Title: JAM3 – Junctional adhesion molecule C, Homo sapiens (entries 1 to 210 of 421)

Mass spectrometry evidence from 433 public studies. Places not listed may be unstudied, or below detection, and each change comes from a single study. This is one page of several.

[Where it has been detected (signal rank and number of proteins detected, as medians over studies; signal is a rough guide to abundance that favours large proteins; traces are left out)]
- occipital artery; no. 260 of 4200 (1 study)
- temporal artery; no. 300 of 4200 (1 study)
- brainstem; no. 470 of 4000 (1 study)
- white matter; no. 610 of 3100 (4 studies, 330 to 1200)
- platelets; no. 640 of 3100 (7 studies, 460 to 1100)
- trigeminal ganglion; no. 560 of 2300 (1 study)
- urine; no. 510 of 1700 (8 studies, middle half 330 to 670)
- substantia nigra; no. 880 of 5000 (2 studies, 630 to 1100)
- Mast97 cells; no. 1200 of 8700 (1 study)
- olfactory bulb; no. 740 of 3300 (1 study)
- blood platelets; no. 700 of 2600 (4 studies, 420 to 1500)
- BE(2)-C cells; no. 1300 of 7400 (1 study)
- temporal cortex; no. 1000 of 4800 (2 studies, 650 to 1400)
- lens; no. 470 of 980 (1 study)
- iPSC-derived cardioids; no. 1000 of 4600 (1 study)
- cerebrospinal fluid; no. 540 of 1100 (6 studies, 270 to 820)
- myotubes; no. 1100 of 4800 (1 study)
- kidney endothelial cells; no. 1600 of 8500 (1 study)
- cardiac endothelial cells; no. 1600 of 8400 (1 study)
- neural stem cells; no. 1600 of 8400 (2 studies, 1600 to 1700)
- Huh7 cells (Homo sapiens with Poliovirus); no. 780 of 1800 (1 study)
- brain; no. 1200 of 4300 (4 studies, 260 to 2400)
- skeletal muscle fibers; no. 1100 of 3200 (1 study)
- anterior lens capsule; no. 1400 of 5500 (1 study)
- MAST109 cells; no. 1900 of 8700 (1 study)
- thoracic aorta; no. 1700 of 6800 (1 study)
- MOLT-4 cells; no. 1600 of 6100 (1 study)
- meningioma; no. 940 of 2100 (1 study)
- H4 cells; no. 1500 of 5100 (1 study)
- Huh7 cells (Homo sapiens with Zika virus); no. 880 of 1800 (1 study)
- brain endothelial cells; no. 1900 of 8500 (1 study)
- lung endothelial cells; no. 1900 of 8500 (1 study)
- thrombus; no. 890 of 1800 (2 studies, 520 to 1300)
- Huh7 cells (Homo sapiens with Dengue virus); no. 910 of 1800 (1 study)
- endothelial colony forming cells; no. 2000 of 8300 (1 study)
- sensorimotor cortex; no. 1200 of 3200 (1 study)
- CHP-212 cells; no. 970 of 1900 (1 study)
- peripheral blood mononuclear cells; no. 1800 of 6300 (3 studies, 830 to 2900)
- entorhinal cortex; no. 1600 of 4800 (1 study)
- iPSC-derived neural cells; no. 2100 of 8300 (1 study)
- femoral artery; no. 1400 of 3600 (1 study)
- blood outgrowth endothelial cells; no. 2100 of 8300 (1 study)
- nasal mucosa; no. 1500 of 4000 (1 study)
- aortic valve; no. 1400 of 3800 (1 study)
- bone marrow stromal cells; no. 920 of 1600 (1 study)
- brain microvascular endothelial cells; no. 1600 of 4900 (5 studies, 1600 to 2100)
- cerebral cortex; no. 1700 of 5500 (5 studies, 160 to 2200)
- lung microvascular endothelial cells; no. 1600 of 4600 (1 study)
- coronary artery endothelial cells; no. 1700 of 4800 (1 study)
- coronary artery smooth muscle cells; no. 1500 of 3600 (2 studies, 890 to 2100)
- RH36 cells; no. 1600 of 4300 (1 study)
- differentiated neural progenitor cells; no. 1900 of 5900 (1 study)
- colon submucosa/wall; no. 1400 of 3000 (1 study)
- HPAF-II cells; no. 1800 of 4900 (1 study)
- LX-2 cells; no. 2200 of 7300 (2 studies, 1600 to 2800)
- HFFF2 cells; no. 2100 of 6700 (1 study)
- KBM-7 cells; no. 2300 of 7500 (1 study)
- Flp-In T-REx 293 cells; no. 2400 of 8300 (1 study)
- BT40 cells; no. 1800 of 4600 (1 study)
- neural progenitor cells; no. 2200 of 7300 (3 studies, 1900 to 2900)
- HFE145 cells; no. 1300 of 2400 (1 study)
- retinal pigment epithelium; no. 2200 of 7100 (1 study)
- meninges; no. 1300 of 2400 (1 study)
- middle temporal gyrus; no. 1500 of 3200 (1 study)
- iPSC-derived dopaminergic neurons; no. 2500 of 8800 (1 study)
- occipital cortex; no. 1700 of 3800 (1 study)
- frontal lobe; no. 1500 of 3000 (1 study)
- premotor cortex; no. 1700 of 3700 (1 study)
- RD cells (Homo sapiens with Enterovirus A71); no. 1400 of 2600 (1 study)
- MRC-5 cells; no. 2100 of 5900 (1 study)
- BeWo b30 cells; no. 1800 of 4000 (1 study)
- ReN-derived astrocytes; no. 1300 of 2300 (1 study)
- cancer cell lines; no. 2400 of 7300 (1 study)
- Capan-2 cells; no. 2000 of 4900 (1 study)
- KCNR cells; no. 2600 of 8700 (1 study)
- hippocampus; no. 1900 of 4800 (3 studies, 1800 to 2300)
- DAOY cells; no. 2400 of 7000 (1 study)
- aortic endothelial cells; no. 2200 of 6100 (2 studies, 1900 to 2500)
- frontal cortex; no. 1800 of 4100 (3 studies, 600 to 2900)
- temporal lobe; no. 1700 of 3800 (1 study)
- SH-SY5Y cells; no. 2500 of 8000 (10 studies, middle half 2200 to 3800)
- skin fibroblasts; no. 2100 of 5700 (3 studies, 1500 to 3400)
- intermediate monocytes; no. 1900 of 4100 (1 study)
- IMR-90 cells; no. 2500 of 7500 (1 study)
- trophectoderm-like cells; no. 2700 of 8600 (1 study)
- liver endothelial cells; no. 2700 of 8400 (1 study)
- CA1 region of hippocampus; no. 2100 of 5300 (1 study)
- MRC-5 cells (Homo sapiens with Simian adenovirus Y25 with Severe acute respiratory syndrome coronavirus 2); no. 2200 of 5900 (1 study)
- pluripotent stem cell-derived neurons; no. 1900 of 4100 (1 study)
- cultured adipocytes; no. 2300 of 6000 (1 study)
- MO3.13 cells; no. 1500 of 2400 (2 studies, 840 to 2100)
- HAP1 cells; no. 2500 of 7100 (10 studies, middle half 1900 to 3300)
- LPS141 cells; no. 2500 of 6600 (1 study)
- iPSC-derived cortical neurons; no. 2300 of 5500 (2 studies, 1900 to 2600)
- glioblastoma primary cells; no. 1700 of 3200 (1 study)
- LUHMES cells; no. 2100 of 4700 (2 studies, 1500 to 2800)
- DKFZ-BT40 cells; no. 2400 of 5600 (1 study)
- U251 cells; no. 2600 of 6600 (2 studies, 2200 to 2900)
- iPSC-derived midbrain progenitor cells; no. 2600 of 6700 (1 study)
- perirhinal cortex; no. 2200 of 4900 (1 study)
- olfactory mucosa; no. 1900 of 3300 (1 study)
- T cells; no. 1900 of 3400 (1 study)
- trophoblast stem cells; no. 2300 of 5200 (2 studies, 1900 to 2700)
- cerebral organoids; no. 2700 of 7200 (4 studies, 670 to 4500)
- EA.hy926 cells; no. 2900 of 7900 (2 studies, 2800 to 2900)
- 3D bone model; no. 1900 of 3300 (1 study)
- ARPE-19 cells; no. 3000 of 8300 (1 study)
- HT-1080 cells; no. 3000 of 8500 (2 studies, 2500 to 3600)
- iPSC-derived cardiomyocytes; no. 3000 of 8500 (2 studies, 2800 to 3300)
- telencephalic organoids; no. 2500 of 5900 (1 study)
- QBI-293 cells; no. 2800 of 7000 (1 study)
- iPSC-derived retinal pigment epithelium; no. 2900 of 7600 (1 study)
- RD cells; no. 2900 of 7700 (2 studies, 1900 to 3900)
- iris; no. 1700 of 2800 (1 study)
- iPSC-derived neurons; no. 2800 of 6900 (5 studies, 2000 to 4700)
- CHME3 cells; no. 2000 of 3800 (1 study)
- HEK293 cells; no. 2800 of 7100 (28 studies, middle half 2500 to 3900)
- skin; no. 2500 of 5400 (1 study)
- high-grade glioma; no. 2300 of 4600 (1 study)
- valve interstitial cells; no. 3000 of 7600 (1 study)
- iPSC-derived neuronal cells; no. 3000 of 7600 (1 study)
- iPSC-derived astrocytes; no. 2900 of 6800 (4 studies, 2500 to 4100)
- embryoid bodies; no. 3000 of 7200 (1 study)
- K029A cells; no. 2800 of 6300 (1 study)
- neuroblastoma cells; no. 2200 of 3800 (1 study)
- iPSC-derived myoblasts; no. 2700 of 5700 (1 study)
- astrocytes; no. 2500 of 4800 (2 studies, 1800 to 3200)
- medulloblastoma tumor; no. 3200 of 8300 (1 study)
- Tig120 fibroblasts; no. 2100 of 3500 (1 study)
- synovial fibroblasts; no. 2300 of 4100 (2 studies, 1200 to 3400)
- hepatic stellate cells; no. 2900 of 6400 (1 study)
- foreskin fibroblasts; no. 3100 of 7200 (1 study)
- iPSC-derived cardiac cells; no. 3000 of 6800 (1 study)
- liver sinusoidal endothelial cells; no. 3100 of 6800 (1 study)
- induced neurons; no. 3100 of 7000 (4 studies, 1400 to 4000)
- bone marrow mesenchymal stromal cells; no. 2600 of 4800 (2 studies, 1500 to 3600)
- placenta barrier model; no. 3200 of 7000 (1 study)
- cholangiocytes; no. 3300 of 7500 (1 study)
- dermal fibroblasts; no. 2900 of 5700 (5 studies, 1700 to 3900)
- HUVEC; no. 3500 of 8500 (3 studies, 1800 to 4000)
- COR-L24 cells; no. 3500 of 8500 (1 study)
- H1299 cells; no. 3300 of 7500 (2 studies, 2200 to 4500)
- NB1 cells; no. 3500 of 8300 (2 studies, 3200 to 3900)
- pancreas; no. 2900 of 5500 (2 studies, 2800 to 2900)
- interventricular septum; no. 2900 of 5400 (1 study)
- blood; no. 2300 of 3400 (1 study)
- Jurkat cells; no. 3200 of 6700 (10 studies, middle half 2100 to 4300)
- cardiac fibroblasts; no. 2500 of 3900 (1 study)
- right atrial appendage; no. 2500 of 3900 (1 study)
- P12-ICHIKAWA cells; no. 2300 of 3300 (1 study)
- choroid plexus organoids; no. 3200 of 6300 (1 study)
- stem cell-derived cardiomyocyte aggregates; no. 2500 of 4000 (1 study)
- osteoblasts; no. 3400 of 7100 (1 study)
- cardiac organoids; no. 3300 of 6600 (1 study)
- prefrontal cortex; no. 3800 of 8500 (1 study)
- iPSC-derived midbrain dopaminergic neurons; no. 3400 of 6800 (2 studies, 2800 to 4000)
- iPSC-derived astrocytes (Homo sapiens with JC polyomavirus); no. 3600 of 7600 (1 study)
- medulloblastoma; no. 3600 of 7700 (2 studies, 3200 to 4000)
- skeletal muscle; no. 2900 of 5100 (1 study)
- right atrium; no. 3000 of 5300 (1 study)
- PANC-1 cells; no. 3700 of 7800 (3 studies, 3400 to 4100)
- adrenal gland; no. 3500 of 6900 (2 studies, 3400 to 3600)
- urinary bladder; no. 2900 of 4600 (1 study)
- HEK293T cells; no. 3600 of 7100 (19 studies, middle half 3000 to 4000)
- bone marrow mesenchymal stem cells; no. 3600 of 7100 (1 study)
- astrocytes (Homo sapiens with Human immunodeficiency virus 1 with Severe acute respiratory syndrome coronavirus 2); no. 3200 of 5600 (1 study)
- umbilical vein endothelial cells; no. 3300 of 5900 (3 studies, 2400 to 4500)
- kidney organoids; no. 2800 of 4200 (1 study)
- KYSE-270 cells; no. 4000 of 8300 (1 study)
- embryonic stem cells; no. 4200 of 9000 (3 studies, 3400 to 4200)
- WM239A cells; no. 3700 of 7200 (1 study)
- GAMG cells; no. 3800 of 7400 (1 study)
- synovial membrane; no. 3700 of 7000 (1 study)
- A673 cells; no. 3500 of 6300 (1 study)
- left atrium; no. 3200 of 5300 (1 study)
- SK-MEL-28 cells; no. 4600 of 11000 (1 study)
- pancreatic neuroendocrine neoplasm; no. 3700 of 7000 (1 study)
- mesangial cells; no. 3700 of 6800 (1 study)
- MEG-01 cells; no. 3800 of 7300 (2 studies, 3400 to 4300)
- TT cells; no. 4100 of 8100 (1 study)
- A2780 cells; no. 3900 of 7300 (3 studies, 2100 to 4900)
- DKFZ-BT66 cells; no. 3400 of 5700 (1 study)
- HPNE cells; no. 3200 of 4900 (1 study)
- cortical organoids; no. 3400 of 5400 (2 studies, 3200 to 3600)
- Huh7 xenograft tumor (Homo sapiens with Mus musculus); no. 3000 of 4400 (1 study)
- BJ-5ta cells; no. 3700 of 6400 (1 study)
- granulosa cells; no. 3500 of 5700 (1 study)
- astrocytes (Homo sapiens with Severe acute respiratory syndrome coronavirus 2); no. 3500 of 5600 (1 study)
- U2OS cells; no. 4000 of 7400 (7 studies, 1200 to 4600)
- ERα-CALUX cells; no. 3200 of 4700 (1 study)
- fibroblasts; no. 4000 of 7300 (3 studies, 1400 to 4400)
- pancreatic tumor; no. 4100 of 7600 (1 study)
- breast; no. 4000 of 7300 (1 study)
- GSC456 glioblastoma stem cells; no. 4000 of 7000 (1 study)
- induced pluripotent stem cells; no. 4200 of 7900 (7 studies, 3200 to 5800)
- tumor; no. 3800 of 6200 (1 study)
- MIA PaCa-2 cells; no. 4300 of 7700 (2 studies, 3500 to 5200)
- colorectal tumor; no. 4900 of 10000 (1 study)
- glioblastoma; no. 3900 of 6400 (3 studies, 550 to 4600)
- HepG2 cells; no. 3800 of 5800 (3 studies, 1800 to 6300)
- midbrain organoids; no. 3900 of 6300 (1 study)
- giant cell tumor of bone cells; no. 4200 of 7000 (1 study)
- stem cell-derived cerebral organoids; no. 3700 of 5600 (1 study)
- A375 cells; no. 4500 of 8000 (3 studies, 3900 to 5700)
- SK-N-BE(2) cells (Homo sapiens with Human alphaherpesvirus 3); no. 3800 of 5600 (1 study)
- lung; no. 4800 of 8800 (3 studies, 2000 to 5300)
- fibroblasts (Homo sapiens with Murine respirovirus); no. 4400 of 7300 (1 study)
- 1BR3-hTERT cells; no. 4500 of 7400 (1 study)
- skin tumor; no. 4200 of 6500 (1 study)
- SK-N-BE(2) cells; no. 4300 of 6600 (2 studies, 3600 to 5000)